## alpha-CEHC sulfate

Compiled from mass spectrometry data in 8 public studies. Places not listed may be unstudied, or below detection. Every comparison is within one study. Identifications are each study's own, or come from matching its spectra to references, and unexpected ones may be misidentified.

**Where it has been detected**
- blood plasma (Homo sapiens)	2 studies
- urine (Homo sapiens)	2 studies
- cecum (Mus musculus with Escherichia coli)	1 study
- cecum (Mus musculus)	1 study
- right ventricle (Rattus norvegicus)	1 study
- blood plasma (Rattus norvegicus)	1 study
- feces (microbial community with Homo sapiens)	1 study

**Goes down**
- monocrotaline with vehicle vs control [right ventricular free wall of adult male rats]: 2.6x (n=10)